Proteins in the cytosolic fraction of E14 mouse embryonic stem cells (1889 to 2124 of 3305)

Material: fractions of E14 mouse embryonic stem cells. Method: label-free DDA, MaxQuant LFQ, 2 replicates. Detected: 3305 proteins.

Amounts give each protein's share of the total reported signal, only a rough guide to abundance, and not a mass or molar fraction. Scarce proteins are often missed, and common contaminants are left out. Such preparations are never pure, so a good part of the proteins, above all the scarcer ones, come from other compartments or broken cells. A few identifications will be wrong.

Transcriptional activator protein Pur-alpha (Pura): 29 ppm; Protein HEXIM1 (Hexim1): 29 ppm; Hydroxymethylglutaryl-CoA lyase, mitochondrial (Hmgcl): 29 ppm, found in 1 of 2; 7SK snRNA methylphosphate capping enzyme (Mepce): 29 ppm; Deoxyribose-phosphate aldolase (Dera): 29 ppm; Probable ATP-dependent RNA helicase DDX10 (Ddx10): 29 ppm; E3 UFM1-protein ligase 1 (Ufl1): 29 ppm; Bifunctional arginine demethylase and lysyl-hydroxylase JMJD6 (Jmjd6): 29 ppm; Retinol dehydrogenase 11 (Rdh11): 29 ppm, found in 1 of 2; Chromatin target of PRMT1 protein (Chtop): 29 ppm; WD repeat-containing protein 43 (Wdr43): 29 ppm; LIM domain and actin-binding protein 1 (Lima1): 29 ppm; Serine/threonine-protein phosphatase 4 regulatory subunit 1 (Ppp4r1): 28 ppm, found in 1 of 2; Ubiquitin carboxyl-terminal hydrolase 47 (Usp47): 28 ppm, found in 1 of 2; ATP synthase F(1) complex subunit epsilon, mitochondrial (Atp5f1e): 28 ppm, found in 1 of 2; NADH dehydrogenase [ubiquinone] flavoprotein 2, mitochondrial (Ndufv2): 28 ppm, found in 1 of 2; Tyrosine-protein phosphatase non-receptor type 1 (Ptpn1): 28 ppm, found in 1 of 2; NADPH:adrenodoxin oxidoreductase, mitochondrial (Fdxr): 28 ppm, found in 1 of 2.
Oxysterol-binding protein-related protein 11 (Osbpl11): 28 ppm; Signal recognition particle 14 kDa protein (Srp14): 28 ppm; [Pyruvate dehydrogenase (acetyl-transferring)] kinase isozyme 1, mitochondrial (Pdk1): 28 ppm, found in 1 of 2; SWI/SNF-related matrix-associated actin-dependent regulator of chromatin subfamily E member 1 (Smarce1): 28 ppm, found in 1 of 2; Clathrin interactor 1 (Clint1): 28 ppm, found in 1 of 2; AP-1 complex subunit mu-1 (Ap1m1): 28 ppm; Peroxisomal sarcosine oxidase (Pipox): 28 ppm; PCI domain-containing protein 2 (Pcid2): 28 ppm; TBC1 domain family member 15 (Tbc1d15): 28 ppm, found in 1 of 2; Emerin (Emd): 27 ppm, found in 1 of 2; Lariat debranching enzyme (Dbr1): 27 ppm; Anaphase-promoting complex subunit 5 (Anapc5): 27 ppm; Polyhomeotic-like protein 1 (Phc1): 27 ppm, found in 1 of 2; WD repeat-containing protein 75 (Wdr75): 27 ppm; PHD finger protein 23 (Phf23): 27 ppm; RNA-binding protein 7 (Rbm7): 27 ppm; Actin-histidine N-methyltransferase (Setd3): 27 ppm; 3-mercaptopyruvate sulfurtransferase (Mpst): 27 ppm.
Serine/threonine-protein kinase Chk1 (Chek1): 27 ppm; Dedicator of cytokinesis protein 6 (Dock6): 27 ppm; Protein regulator of cytokinesis 1 (Prc1): 27 ppm; Ankycorbin (Rai14): 27 ppm, found in 1 of 2; SAP30-binding protein (Sap30bp): 27 ppm; DNA topoisomerase 1 (Top1): 27 ppm; Protein disulfide isomerase Creld2 (Creld2): 27 ppm; Mannose-1-phosphate guanylyltransferase catalytic subunit beta (Gmppb): 27 ppm, found in 1 of 2; DNA repair protein XRCC1 (Xrcc1): 27 ppm; Nucleoporin p58/p45 (Nup58): 27 ppm; Kinesin-like protein KIF15 (Kif15): 27 ppm; DNA repair protein RAD51 homolog 1 (Rad51): 27 ppm; Glutaminase kidney isoform, mitochondrial (Gls): 27 ppm, found in 1 of 2; Bifunctional polynucleotide phosphatase/kinase (Pnkp): 27 ppm, found in 1 of 2; Rho-associated protein kinase 2 (Rock2): 27 ppm; Queuine tRNA-ribosyltransferase catalytic subunit 1 (Qtrt1): 27 ppm, found in 1 of 2; Phosphoinositide 3-kinase regulatory subunit 4 (Pik3r4): 27 ppm, found in 1 of 2; E3 ubiquitin-protein ligase CHIP (Stub1): 27 ppm.
Suppressor of SWI4 1 homolog (Ppan): 27 ppm, found in 1 of 2; Nucleolar protein 14 (Nop14): 27 ppm; Serine/threonine-protein kinase 38 (Stk38): 27 ppm; Probable ATP-dependent RNA helicase DDX49 (Ddx49): 27 ppm; Peroxisomal trans-2-enoyl-CoA reductase (Pecr): 27 ppm, found in 1 of 2; Integrin-linked kinase-associated serine/threonine phosphatase 2C (Ilkap): 27 ppm; Clathrin light chain B (Cltb): 27 ppm; Phosphatidylinositol-3-phosphatase SAC1 (Sacm1l): 27 ppm, found in 1 of 2; NADH dehydrogenase [ubiquinone] iron-sulfur protein 2, mitochondrial (Ndufs2): 27 ppm, found in 1 of 2; Integrator complex subunit 1 (Ints1): 26 ppm; Pre-mRNA-splicing factor ISY1 homolog (Isy1): 26 ppm; Peptidyl-prolyl cis-trans isomerase F, mitochondrial (Ppif): 26 ppm, found in 1 of 2; TBC1 domain family member 13 (Tbc1d13): 26 ppm; Serine/threonine-protein kinase WNK1 (Wnk1): 26 ppm, found in 1 of 2; Ras-related protein Rab-35 (Rab35): 26 ppm; Amine oxidase [flavin-containing] A (Maoa): 26 ppm, found in 1 of 2; Target of EGR1 protein 1 (Toe1): 26 ppm; DCC-interacting protein 13-alpha (Appl1): 26 ppm.
Serine/threonine-protein kinase MARK2 (Mark2): 26 ppm; DNA-directed RNA polymerase II subunit RPB11 (Polr2j): 26 ppm; Poly(ADP-ribose) glycohydrolase (Parg): 26 ppm; tRNA (uracil-5-)-methyltransferase homolog A (Trmt2a): 26 ppm; ATPase family AAA domain-containing protein 3A (Atad3a): 26 ppm, found in 1 of 2; Krueppel-like factor 5 (Klf5): 26 ppm, found in 1 of 2; FXYD domain-containing ion transport regulator 6 (Fxyd6): 26 ppm, found in 1 of 2; ATP-dependent RNA helicase DDX54 (Ddx54): 26 ppm, found in 1 of 2; von Willebrand factor A domain-containing protein 5A (Vwa5a): 26 ppm; EKC/KEOPS complex subunit Lage3 (Lage3): 26 ppm, found in 1 of 2; Membrane-associated progesterone receptor component 2 (Pgrmc2): 26 ppm, found in 1 of 2; Protein-L-isoaspartate(D-aspartate) O-methyltransferase (Pcmt1): 26 ppm, found in 1 of 2; Kinetochore protein Spc25 (Spc25): 26 ppm; CD63 antigen (Cd63): 26 ppm, found in 1 of 2; Costars family protein ABRACL (Abracl): 25 ppm; YTH domain-containing family protein 3 (Ythdf3): 25 ppm; CCR4-NOT transcription complex subunit 10 (Cnot10): 25 ppm; E3 ubiquitin-protein ligase ZNF598 (Znf598): 25 ppm.
V-type proton ATPase subunit F (Atp6v1f): 25 ppm; Embigin (Emb): 25 ppm, found in 1 of 2; DNA polymerase epsilon catalytic subunit A (Pole): 25 ppm; Adenosine deaminase (Ada): 25 ppm; Transcription initiation factor TFIID subunit 5 (Taf5): 25 ppm, found in 1 of 2; Transcriptional repressor p66-beta (Gatad2b): 25 ppm; Endoribonuclease Dicer (Dicer1): 25 ppm; BH3-interacting domain death agonist (Bid): 25 ppm, found in 1 of 2; Peptidyl-prolyl cis-trans isomerase FKBP8 (Fkbp8): 25 ppm, found in 1 of 2; Platelet-activating factor acetylhydrolase IB subunit alpha2 (Pafah1b2): 25 ppm; RNA-binding protein 10 (Rbm10): 25 ppm, found in 1 of 2; Vimentin (Vim): 25 ppm, found in 1 of 2; Deoxyhypusine hydroxylase (Dohh): 25 ppm; Dolichyl-diphosphooligosaccharide--protein glycosyltransferase subunit STT3B (Stt3b): 25 ppm, found in 1 of 2; RNA-binding protein 42 (Rbm42): 25 ppm; C-terminal-binding protein 1 (Ctbp1): 25 ppm; G-rich sequence factor 1 (Grsf1): 25 ppm, found in 1 of 2; Reticulocalbin-1 (Rcn1): 25 ppm, found in 1 of 2.
Kinetochore protein NDC80 homolog (Ndc80): 25 ppm; CCR4-NOT transcription complex subunit 8 (Cnot8): 25 ppm; Mannose-6-phosphate isomerase (Mpi): 24 ppm, found in 1 of 2; Switch-associated protein 70 (Swap70): 24 ppm; Ras-related protein R-Ras2 (Rras2): 24 ppm; NADH dehydrogenase [ubiquinone] iron-sulfur protein 3, mitochondrial (Ndufs3): 24 ppm, found in 1 of 2; Actin-binding protein WASF2 (Wasf2): 24 ppm; Glycogen synthase kinase-3 beta (Gsk3b): 24 ppm; Probable helicase with zinc finger domain (Helz): 24 ppm; B-cell receptor-associated protein 31 (Bcap31): 24 ppm; Programmed cell death protein 2 (Pdcd2): 24 ppm; Cap-specific mRNA (nucleoside-2'-O-)-methyltransferase 1 (Cmtr1): 24 ppm; ELKS/Rab6-interacting/CAST family member 1 (Erc1): 24 ppm; Protein unc-119 homolog B (Unc119b): 24 ppm; Pre-mRNA-splicing regulator WTAP (Wtap): 24 ppm; Dihydroorotate dehydrogenase (quinone), mitochondrial (Dhodh): 24 ppm, found in 1 of 2; Ras-related protein Rab-9A (Rab9a): 24 ppm; Cofilin-2 (Cfl2): 24 ppm.
Carnosine N-methyltransferase (Carnmt1): 24 ppm; AP-3 complex subunit mu-1 (Ap3m1): 24 ppm; RNA-binding protein Musashi homolog 2 (Msi2): 24 ppm; Mitochondrial 2-oxoglutarate/malate carrier protein (Slc25a11): 24 ppm, found in 1 of 2; Thiosulfate sulfurtransferase (Tst): 24 ppm, found in 1 of 2; DnaJ homolog subfamily A member 3, mitochondrial (Dnaja3): 24 ppm, found in 1 of 2; DNA-directed RNA polymerase, mitochondrial (Polrmt): 24 ppm, found in 1 of 2; Transcriptional repressor CTCF (Ctcf): 24 ppm, found in 1 of 2; Pinin (Pnn): 24 ppm; RNA polymerase-associated protein RTF1 homolog (Rtf1): 24 ppm; Zinc finger CCCH domain-containing protein 14 (Zc3h14): 24 ppm; Zinc-regulated GTPase metalloprotein activator 1 (Zng1): 24 ppm, found in 1 of 2; Zinc finger protein 706 (Znf706): 24 ppm; Ribonuclease H2 subunit B (Rnaseh2b): 24 ppm; Talin-2 (Tln2): 24 ppm, found in 1 of 2; Heme-binding protein 1 (Hebp1): 24 ppm, found in 1 of 2; HCLS1-binding protein 3 (Hs1bp3): 23 ppm; E3 ubiquitin-protein ligase RNF213 (Rnf213): 23 ppm.
Medium-chain acyl-CoA ligase ACSF2, mitochondrial (Acsf2): 23 ppm, found in 1 of 2; Anaphase-promoting complex subunit 2 (Anapc2): 23 ppm; Protein LLP homolog (Llph): 23 ppm, found in 1 of 2; Nucleoredoxin (Nxn): 23 ppm; Zinc finger protein 281 (Znf281): 23 ppm, found in 1 of 2; RISC-loading complex subunit TARBP2 (Tarbp2): 23 ppm; Probable ATP-dependent RNA helicase DDX52 (Ddx52): 23 ppm; ATP-dependent RNA helicase SUPV3L1, mitochondrial (Supv3l1): 23 ppm, found in 1 of 2; RNA demethylase ALKBH5 (Alkbh5): 23 ppm; Mediator of RNA polymerase II transcription subunit 17 (Med17): 23 ppm; Peptidyl-prolyl cis-trans isomerase-like 4 (Ppil4): 23 ppm, found in 1 of 2; Nucleolar complex protein 2 homolog (Noc2l): 23 ppm, found in 1 of 2; HAUS augmin-like complex subunit 4 (Haus4): 23 ppm, found in 1 of 2; Cell surface A33 antigen (Gpa33): 23 ppm; Enolase-phosphatase E1 (Enoph1): 23 ppm; Adipose-secreted signaling protein (Adissp): 23 ppm; Exosome complex component CSL4 (Exosc1): 23 ppm; Gamma-glutamylcyclotransferase (Ggct): 23 ppm.
Tetratricopeptide repeat protein 5 (Ttc5): 23 ppm; Zinc finger protein 593 (Znf593): 23 ppm; Protein LSM14 homolog A (Lsm14a): 23 ppm; Triokinase/FMN cyclase (Tkfc): 23 ppm; Actin-related protein 2/3 complex subunit 5-like protein (Arpc5l): 23 ppm; cAMP-dependent protein kinase type I-alpha regulatory subunit (Prkar1a): 23 ppm; Threonylcarbamoyl-AMP synthase (Yrdc): 22 ppm; Mitochondrial import receptor subunit TOM40 homolog (Tomm40): 22 ppm, found in 1 of 2; Squalene synthase (Fdft1): 22 ppm, found in 1 of 2; Mitochondrial import inner membrane translocase subunit Tim9 (Timm9): 22 ppm, found in 1 of 2; Mediator of RNA polymerase II transcription subunit 20 (Med20): 22 ppm; Eukaryotic translation initiation factor 1A (Eif1a): 22 ppm, found in 1 of 2; Segment polarity protein dishevelled homolog DVL-2 (Dvl2): 22 ppm, found in 1 of 2; RNA-binding protein 15 (Rbm15): 22 ppm; DNA-directed RNA polymerase I subunit RPA34 (Polr1g): 22 ppm; Fructose-bisphosphate aldolase C (Aldoc): 22 ppm; Mediator of RNA polymerase II transcription subunit 1 (Med1): 22 ppm; STE20-like serine/threonine-protein kinase (Slk): 22 ppm, found in 1 of 2.
Cytochrome b-c1 complex subunit 7 (Uqcrb): 22 ppm, found in 1 of 2; Golgi resident protein GCP60 (Acbd3): 22 ppm; Cell division cycle-associated 7-like protein (Cdca7l): 22 ppm, found in 1 of 2; THO complex subunit 7 homolog (Thoc7): 22 ppm; Probable ATP-dependent RNA helicase DDX56 (Ddx56): 22 ppm; GTPase ERas (Eras): 22 ppm; Serine palmitoyltransferase 2 (Sptlc2): 22 ppm, found in 1 of 2; RNA 3'-terminal phosphate cyclase (RtcA): 22 ppm; Proteasome assembly chaperone 3 (Psmg3): 22 ppm, found in 1 of 2; Transmembrane 9 superfamily member 2 (Tm9sf2): 22 ppm, found in 1 of 2; Steroid receptor RNA activator 1 (Sra1): 22 ppm; CWF19-like protein 2 (Cwf19l2): 22 ppm, found in 1 of 2; Equilibrative nucleoside transporter 1 (Slc29a1): 22 ppm, found in 1 of 2; CWF19-like protein 1 (Cwf19l1): 22 ppm; Ephrin type-A receptor 2 (Epha2): 22 ppm, found in 1 of 2; Transcriptional repressor p66 alpha (Gatad2a): 22 ppm; Metallothionein-1 (Mt1): 22 ppm; ADP-ribosylhydrolase ARH3 (Adprs): 22 ppm.
Protein lin-7 homolog C (Lin7c): 22 ppm, found in 1 of 2; DCN1-like protein 1 (Dcun1d1): 22 ppm; Sorting nexin-1 (Snx1): 21 ppm; Tetratricopeptide repeat protein 27 (Ttc27): 21 ppm, found in 1 of 2; Tyrosine-protein phosphatase non-receptor type 6 (Ptpn6): 21 ppm; Charged multivesicular body protein 2a (Chmp2a): 21 ppm; Transmembrane 9 superfamily member 4 (Tm9sf4): 21 ppm; Small ribosomal subunit protein uS7m (Mrps7): 21 ppm, found in 1 of 2; Translin-associated protein X (Tsnax): 21 ppm, found in 1 of 2; Influenza virus NS1A-binding protein homolog (Ivns1abp): 21 ppm, found in 1 of 2; WD repeat and FYVE domain-containing protein 1 (Wdfy1): 21 ppm; Large ribosomal subunit protein uL13m (Mrpl13): 21 ppm, found in 1 of 2; Protein PRRC2B (Prrc2b): 21 ppm; Vesicle-associated membrane protein 3 (Vamp3): 21 ppm, found in 1 of 2; Tyrosine--tRNA ligase, mitochondrial (Yars2): 21 ppm, found in 1 of 2; TIP41-like protein (Tiprl): 21 ppm, found in 1 of 2; Zinc finger CCCH domain-containing protein 13 (Zc3h13): 21 ppm; Protein strawberry notch homolog 1 (Sbno1): 21 ppm.
Small ubiquitin-related modifier 3 (Sumo3): 21 ppm; DNA-directed RNA polymerase I subunit RPA43 (Polr1f): 21 ppm; Large ribosomal subunit protein mL46 (Mrpl46): 21 ppm, found in 1 of 2; Serine palmitoyltransferase 1 (Sptlc1): 20 ppm, found in 1 of 2; CD2 antigen cytoplasmic tail-binding protein 2 (Cd2bp2): 20 ppm; Tax1-binding protein 3 (Tax1bp3): 20 ppm; Ras-related protein Ral-A (Rala): 20 ppm; Protein FAM114A2 (Fam114a2): 20 ppm, found in 1 of 2; Mitochondrial disaggregase (Clpb): 20 ppm, found in 1 of 2; PDZ domain-containing protein GIPC1 (Gipc1): 20 ppm; Small ribosomal subunit protein mS23 (Mrps23): 20 ppm, found in 1 of 2; POU domain, class 5, transcription factor 1 (Pou5f1): 20 ppm, found in 1 of 2; Ribosomal RNA small subunit methyltransferase NEP1 (Emg1): 20 ppm, found in 1 of 2; ATP-dependent RNA helicase DHX8 (Dhx8): 20 ppm; Coiled-coil domain-containing protein 6 (Ccdc6): 20 ppm; Sphingosine-1-phosphate lyase 1 (Sgpl1): 20 ppm, found in 1 of 2; Surfeit locus protein 4 (Surf4): 20 ppm; CLIP-associating protein 2 (Clasp2): 20 ppm, found in 1 of 2.
DNA polymerase delta subunit 3 (Pold3): 20 ppm; NHL repeat-containing protein 2 (Nhlrc2): 20 ppm.